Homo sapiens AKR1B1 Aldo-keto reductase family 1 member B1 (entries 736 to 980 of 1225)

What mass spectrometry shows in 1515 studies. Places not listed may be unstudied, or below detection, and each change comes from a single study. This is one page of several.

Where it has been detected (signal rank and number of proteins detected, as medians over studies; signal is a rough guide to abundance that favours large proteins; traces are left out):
HCT116 cells | rank 1500 of 5400 (31 studies, middle half 1100 to 2000)
thrombus | rank 830 of 1800 (2 studies, 670 to 990)
TIG-3 cells | rank 1700 of 6700 (1 study)
imBMEP-A cells | rank 1200 of 3500 (1 study)
oral squamous cell carcinoma | rank 1400 of 4600 (1 study)
air-liquid interface bronchial epithelial cultures (Homo sapiens with Rhinovirus C) | rank 900 of 1900 (1 study)
ABC-1 cells | rank 1200 of 3300 (1 study)
craniopharyngioma | rank 1200 of 3600 (1 study)
alveoli | rank 780 of 1400 (1 study)
RC-K8 cells | rank 1800 of 7800 (1 study)
iPSC-derived skeletal muscle cells | rank 710 of 1200 (1 study)
HT-29 cells | rank 1900 of 8300 (2 studies, 770 to 3000)
3D intestinal model | rank 680 of 1100 (1 study)
PEO1 cells | rank 1700 of 6300 (1 study)
cerebrospinal fluid | rank 710 of 1100 (2 studies, 590 to 820)
peripheral blood AML blasts | rank 1600 of 5500 (1 study)
KYSE-270 cells | rank 1900 of 8300 (1 study)
gastric tumor tissue | rank 820 of 1500 (1 study)
ERα-CALUX cells | rank 1500 of 4700 (1 study)
liver | rank 1500 of 4800 (18 studies, middle half 1200 to 1600)
teratoma | rank 1300 of 3400 (1 study)
colorectal adenoma | rank 1600 of 5200 (2 studies, 1500 to 1600)
H1688 cells | rank 1000 of 2200 (1 study)
H460 cells | rank 1200 of 3000 (1 study)
RPMI-8226 cells | rank 1500 of 4900 (3 studies, 760 to 1700)
metastatic tumor | rank 1000 of 2100 (1 study)
CFPAC-1 cells | rank 1100 of 2300 (1 study)
outer annulus fibrosus | rank 870 of 1500 (1 study)
NCI-H929 cells | rank 2100 of 8500 (1 study)
ocular surface | rank 900 of 1600 (1 study)
Panc 10.05 cells | rank 1700 of 5500 (1 study)
hematopoietic stem cells | rank 1300 of 3500 (1 study)
MIA PaCa-2 cells | rank 1600 of 5200 (10 studies, middle half 590 to 2000)
urothelial cells (Homo sapiens with BK polyomavirus) | rank 2000 of 7500 (1 study)
urothelial cells | rank 2000 of 7500 (1 study)
trophectoderm stem cells | rank 1300 of 3000 (1 study)
OV231 cells | rank 2000 of 7200 (1 study)
blood neutrophils | rank 1500 of 4000 (4 studies, 1100 to 2300)
SeAx cells | rank 1400 of 3500 (1 study)
drain fluid | rank 910 of 1500 (1 study)
temporal cortex | rank 1600 of 4800 (2 studies, 1400 to 1900)
bile duct | rank 1700 of 4600 (1 study)
transplanted colon organoids | rank 1700 of 4700 (1 study)
Huh7 cells (Homo sapiens with Zika virus) | rank 1000 of 1800 (1 study)
skin organoid epidermis | rank 2100 of 7100 (1 study)
mural thrombus | rank 1000 of 1700 (1 study)
NCI-H1568 cells | rank 2100 of 7200 (1 study)
colon organoids | rank 1500 of 3300 (3 studies, 720 to 1600)
Huh7 cells (Homo sapiens with Poliovirus) | rank 1100 of 1800 (1 study)
Huh7 cells (Homo sapiens with SARS coronavirus) | rank 2100 of 6500 (1 study)
uterine fluid | rank 1300 of 2400 (1 study)
surgical drain fluid | rank 1100 of 1700 (1 study)
NUGC cells | rank 1200 of 2200 (1 study)
acute myeloid leukemia cells | rank 1700 of 4300 (1 study)
naive pluripotent stem cells | rank 1700 of 4300 (1 study)
BT12 cells | rank 1300 of 2400 (1 study)
blood platelets | rank 1200 of 1900 (3 studies, 960 to 2100)
SW480 cells | rank 2000 of 5800 (3 studies, 1900 to 3700)
intestine | rank 1300 of 2400 (2 studies, 1300 to 1400)
liver spheroids | rank 2100 of 5900 (1 study)
Ewing sarcoma xenograft tumors (Homo sapiens with Mus musculus) | rank 2100 of 5600 (1 study)
SW480 and SW620 cells | rank 1700 of 3700 (1 study)
cultured breast cell line | rank 2400 of 6900 (1 study)
metastatic pancreatic ductal adenocarcinoma tumor | rank 2500 of 7000 (1 study)
Patu-T cells | rank 1600 of 2800 (1 study)
stratum corneum | rank 1800 of 3500 (1 study)
CHME3 cells | rank 2000 of 3800 (1 study)
epidermal keratinocytes | rank 1800 of 2900 (3 studies, 660 to 2200)
SET-2 cells | rank 2600 of 5900 (1 study)
MCF7 cells | rank 2500 of 5300 (4 studies, 1300 to 3200)
JJN-3 cells | rank 3300 of 8400 (1 study)
CHLA-266 cells | rank 1900 of 2700 (1 study)
Huh7 cells (Homo sapiens with MERS coronavirus) | rank 3000 of 6900 (1 study)
induced hepatocytes | rank 2800 of 5900 (1 study)
N/TERT-1 keratinocytes | rank 3100 of 6900 (1 study)
THP-1 cells (Homo sapiens with Mycobacterium marinum) | rank 2100 of 3100 (1 study)
neutrophils | rank 2000 of 2900 (1 study)
jejunal enterocytes | rank 2900 of 6200 (1 study)
OMM2.3 cells | rank 2200 of 3300 (1 study)
epidermis of skin equivalent | rank 2300 of 3700 (1 study)
Hep3B2.1-7 cells | rank 3300 of 6600 (1 study)
HL-60 cells | rank 3300 of 5700 (1 study)
intestinal organoid monolayers (Homo sapiens with microbial community) | rank 3800 of 6300 (1 study)
K562 cells | rank 4500 of 7700 (6 studies, 2700 to 4800)

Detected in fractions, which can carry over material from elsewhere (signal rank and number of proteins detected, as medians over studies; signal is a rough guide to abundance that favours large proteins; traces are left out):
SiHa cells, cytoplasm | rank 5 of 2200 (1 study)
MHCC97L cells, extracellular vesicles | rank 12 of 1500 (1 study)
MHCCLM3 cells, extracellular vesicles | rank 13 of 1500 (1 study)
MHCC97L cells, culture medium | rank 13 of 1100 (1 study)
A549 cells, cytosol | rank 9 of 210 (1 study)
MIA PaCa-2 cells, soluble fraction | rank 31 of 2000 (1 study)
A549 cells, cytosol (Homo sapiens with Influenza A virus) | rank 15 of 240 (1 study)
A549 cells, culture medium | rank 52 of 2900 (2 studies, 24 to 80)
spinal cord, synaptoneurosomes | rank 73 of 5500 (1 study)
pancreatic ductal adenocarcinoma cells, secretome | rank 63 of 3100 (1 study)
vascular smooth muscle cells, extracellular vesicles | rank 78 of 3900 (1 study)
A549 cells, late endosomes (Homo sapiens with Influenza A virus) | rank 120 of 7200 (1 study)
PC-9 cells, culture medium | rank 16 of 110 (1 study)
lung cancer cell lines, culture medium | rank 100 of 4100 (1 study)
HEK293 cells, culture medium | rank 95 of 2500 (1 study)
retina, lysis buffer extract | rank 140 of 4400 (1 study)
A549 cells, early endosomes (Homo sapiens with Influenza A virus) | rank 180 of 7400 (1 study)
fibroblasts, cytosol | rank 180 of 6100 (1 study)
JEG-3 cells, extracellular vesicles (Homo sapiens with Zika virus) | rank 93 of 1600 (1 study)
fibroblasts, cytosol (Homo sapiens with Murine respirovirus) | rank 180 of 5900 (1 study)
HEK293 cells, cytosol | rank 150 of 3500 (1 study)
placenta, culture medium | rank 56 of 490 (1 study)
engineered vascular tissue, soluble extract | rank 230 of 8100 (1 study)
foreskin fibroblasts, cytoplasm | rank 200 of 5900 (1 study)
HCC4018 cells, culture medium | rank 110 of 1500 (1 study)
retina, extracellular vesicles | rank 100 of 1300 (1 study)
engineered vascular tissue, ECM-enriched extract (guanidine) | rank 260 of 7800 (1 study)
T98G cells, culture medium | rank 63 of 450 (1 study)
monocyte-derived macrophages, culture medium | rank 92 of 930 (1 study)
glioblastoma cells, culture medium | rank 150 of 2300 (2 studies, 78 to 210)
HEK293F cells, cytoplasm | rank 240 of 5700 (1 study)
JEG-3 cells, extracellular vesicles | rank 130 of 1600 (1 study)
MDA-MB-231 cells, cytosol | rank 210 of 4200 (1 study)
MDA-MB-231 cells, culture medium | rank 170 of 2700 (3 studies, 140 to 470)
BxPC-3 cells, culture medium | rank 170 of 2600 (1 study)
NCI-H2081 cells, culture medium | rank 130 of 1400 (1 study)
Expi293F cells, extracellular vesicles | rank 180 of 2900 (1 study)
U-87 MG cells, extracellular vesicles | rank 50 of 210 (1 study)
pancreatic cancer cell lines, culture medium | rank 230 of 4100 (1 study)
fibroblasts, virions (human cytomegalovirus with Homo sapiens) | rank 72 of 400 (1 study)
BLaER1 cells, chromatin | rank 260 of 4800 (1 study)
WI-26 fibroblasts, culture medium | rank 160 of 2000 (1 study)
HEK293F cells, cytosol | rank 200 of 2900 (1 study)
H3255 cells, culture medium | rank 110 of 840 (1 study)
IMR-90 cells, soluble fraction | rank 350 of 7100 (1 study)
fibroblasts, culture medium | rank 180 of 1700 (1 study)
pancreatic stellate cells, culture medium | rank 200 of 2100 (1 study)
brain microvascular endothelial cells, culture medium | rank 180 of 1700 (1 study)
mesenchymal stem cells, culture medium | rank 140 of 950 (1 study)
H2228 cells, culture medium | rank 170 of 1300 (1 study)
786-O cells, extracellular vesicles | rank 120 of 690 (1 study)
white matter, extracellular vesicles | rank 280 of 3500 (1 study)
H1975 cells, culture medium | rank 140 of 920 (2 studies, 140 to 150)
BEAS-2B cells, cytoplasm | rank 290 of 3800 (1 study)
kidney machine perfusate, depleted of abundant proteins | rank 120 of 600 (1 study)
fetal cortex cerebroids, cellular CHAPS-soluble fraction | rank 260 of 2700 (1 study)
bone marrow mesenchymal stem cells, culture medium | rank 140 of 760 (2 studies, 120 to 150)
adipose-derived mesenchymal stromal cells, culture medium | rank 300 of 3700 (2 studies, 130 to 480)
MDA-MB-231 cells, extracellular vesicles | rank 170 of 1200 (3 studies, 110 to 240)
lung, soluble fraction | rank 240 of 2300 (1 study)
MIHA cells, extracellular vesicles | rank 220 of 1800 (1 study)
Caco-2 cells, culture medium | rank 230 of 2000 (1 study)
retina, RIPA buffer extract | rank 350 of 4600 (1 study)
HBEC34-KT cells, culture medium | rank 200 of 1400 (1 study)
3D bone model, culture medium | rank 250 of 2300 (1 study)
H1650 cells, culture medium | rank 140 of 730 (1 study)
seminal plasma, extracellular vesicles | rank 140 of 720 (1 study)
H522 cells, culture medium | rank 190 of 1300 (1 study)
C-33 A cells, cytoplasm | rank 260 of 2300 (1 study)
bronchoalveolar lavage fluid, depleted of abundant proteins | rank 200 of 1200 (2 studies, 150 to 240)
amniotic epithelial cells, culture medium | rank 170 of 890 (1 study)
dental pulp stem cells, culture medium | rank 270 of 2300 (1 study)
iPSC-derived cortical neurons, insoluble fraction | rank 330 of 3200 (1 study)
THP-1 macrophages, culture medium | rank 200 of 1200 (1 study)
MDA-MB-468 cells, culture medium | rank 300 of 2400 (1 study)
HUVEC, culture medium | rank 340 of 3100 (1 study)
MDA-MB-231 cells, exosomes | rank 140 of 530 (1 study)
LN-18 cells, culture medium | rank 140 of 510 (1 study)
angular gyrus, Sarkosyl-soluble fraction | rank 400 of 4000 (1 study)
HNSCC cell lines, culture medium | rank 360 of 3000 (1 study)
circulating angiogenic cells, culture medium | rank 220 of 1100 (1 study)
amniotic mesenchymal stem cells, culture medium | rank 200 of 970 (1 study)
BJ fibroblasts, protein aggregates | rank 250 of 1500 (1 study)
HPDE cells, culture medium | rank 290 of 2000 (1 study)
THP-1 cells, culture medium | rank 300 of 2000 (1 study)
substantia nigra, neuromelanin granules | rank 280 of 1800 (1 study)
N/TERT keratinocytes, culture medium | rank 180 of 740 (1 study)
urine, extracellular vesicles | rank 260 of 1500 (7 studies, 130 to 440)
adipocytes, culture medium | rank 270 of 1600 (1 study)
Jurkat cells, extracellular vesicles | rank 440 of 4100 (2 studies, 310 to 570)
Man-13 embryonic stem cells, culture medium | rank 330 of 2300 (1 study)
frontal cortex, high-speed pellet | rank 230 of 1100 (1 study)
cancer-associated myofibroblasts, culture medium | rank 230 of 1000 (1 study)
cerebral cortex, sarkosyl-insoluble fraction | rank 310 of 1800 (1 study)
Brodmann area 39 cortex, sarkosyl-insoluble fraction | rank 250 of 1200 (1 study)
mesenchymal stromal cells, extracellular vesicles | rank 350 of 2200 (1 study)
frontal cortex, aggregate-depleted supernatant | rank 290 of 1500 (1 study)
bone marrow mesenchymal stromal cells, culture medium | rank 330 of 1900 (1 study)
virions (Human betaherpesvirus 5 with Homo sapiens) | rank 400 of 2800 (1 study)
induced pluripotent stem cells, culture medium | rank 320 of 1600 (1 study)
HS-5 cells, culture medium | rank 350 of 1900 (1 study)
nasal epithelial cells, mucus | rank 510 of 4000 (1 study)
brain, sarkosyl-insoluble fraction | rank 410 of 2500 (1 study)
HCC4011 cells, culture medium | rank 240 of 850 (1 study)
kidney organoids, cellular fraction | rank 540 of 4100 (1 study)
ARPE-19 cells, extracellular vesicles | rank 350 of 1700 (1 study)
SU-DHL-5 cells, chromatin | rank 510 of 3400 (1 study)
A431 cells, culture medium | rank 290 of 1100 (1 study)
NGP cells, plasma membrane | rank 650 of 5500 (1 study)
stem cells from human exfoliated deciduous teeth, culture medium | rank 410 of 2100 (1 study)
skin, cellular extract | rank 340 of 1500 (1 study)
HEK293 cells, soluble fraction | rank 590 of 4300 (1 study)
AMO-1 cells, cell surface | rank 420 of 2200 (1 study)
HD-MB03 cells, nucleus | rank 420 of 2200 (1 study)
SUIT-2 cells, culture medium | rank 410 of 1900 (1 study)
HIPEC cells, extracellular vesicles (Homo sapiens with Human betaherpesvirus 5) | rank 460 of 2300 (1 study)
HEK293T cells, FUS droplets | rank 470 of 2400 (1 study)
breast fibroblasts, extracellular vesicles | rank 420 of 1900 (1 study)
hippocampus, lysis buffer extract | rank 650 of 4300 (1 study)
cardiac progenitor cells, extracellular vesicles | rank 360 of 1300 (1 study)
HEK293T cells, culture medium | rank 400 of 1600 (1 study)
brain microvascular endothelial cells, extracellular vesicles | rank 480 of 2200 (2 studies, 300 to 650)
HEK293T cells, mitochondria | rank 540 of 2800 (1 study)
HIPEC cells, extracellular vesicles | rank 500 of 2200 (1 study)
middle frontal gyrus, membranes | rank 430 of 1700 (1 study)
umbilical vein endothelial cells, mitochondria (Homo sapiens with Acinetobacter baumannii) | rank 530 of 2600 (1 study)
metastatic melanoma tissue, extracellular vesicles | rank 830 of 6000 (1 study)
apoptotic bodies, extracellular vesicles | rank 510 of 2200 (1 study)
breast adipose tissue, extracellular vesicles | rank 510 of 2300 (1 study)
bronchial epithelial cells, mucus | rank 690 of 4000 (1 study)
Huh7 cells, culture medium | rank 420 of 1400 (1 study)
HEK293 cells, nucleoplasm | rank 680 of 3700 (2 studies, 520 to 830)
trophectoderm stem cells, extracellular vesicles | rank 530 of 2300 (1 study)
HCT116 cells, culture medium | rank 560 of 2400 (2 studies, 500 to 610)
IMR-5 cells, plasma membrane | rank 770 of 4500 (1 study)
iPSC-derived astrocytes, culture medium | rank 650 of 3100 (1 study)
MDA-MB-231 cells, sheddome supernatant | rank 530 of 2100 (1 study)
brain white matter, myelin | rank 790 of 4600 (1 study)
HEK293T cells, extracellular vesicles | rank 660 of 3100 (2 studies, 620 to 700)
C91/PL cells, virions (Homo sapiens with Human T-lymphotropic virus 1) | rank 540 of 2100 (1 study)
aorta, anion exchange late peak | rank 480 of 1700 (1 study)
LAPC-4 cells, extracellular vesicles | rank 890 of 5600 (1 study)
keratinocytes, culture medium | rank 480 of 1600 (1 study)
PANC-1 cells, culture medium | rank 480 of 1600 (1 study)
neuroblastoma xenograft, plasma membrane | rank 780 of 4300 (1 study)
MIA PaCa-2 cells, culture medium | rank 620 of 2500 (1 study)
cerebral cortex, synaptoneurosomes | rank 920 of 5400 (1 study)
HEK293 cells, mitochondria | rank 820 of 4200 (1 study)
induced pluripotent stem cells, mitochondria-enriched membranes | rank 730 of 3300 (1 study)
MDA-MB-231 cells, membranes | rank 860 of 4300 (1 study)
appendix, lysosome-enriched fraction | rank 620 of 2100 (1 study)
amniotic fluid, extracellular vesicles | rank 780 of 3400 (3 studies, 560 to 1000)
ASC52telo cells, extracellular vesicles | rank 830 of 3700 (1 study)
kidney organoids, extracellular matrix | rank 830 of 3500 (1 study)
glioblastoma cells, mitochondria-associated membranes | rank 1200 of 7500 (1 study)
ascites, extracellular vesicles | rank 780 of 2900 (1 study)
HEK293T cells, microsomes | rank 1200 of 6400 (1 study)
NBL-S cells, plasma membrane | rank 1000 of 4800 (1 study)
naive pluripotent stem cells, chromatin | rank 1100 of 5600 (1 study)
SH-SY5Y cells, plasma membrane | rank 1000 of 4600 (1 study)
angular gyrus, sarkosyl-insoluble fraction | rank 1300 of 7500 (1 study)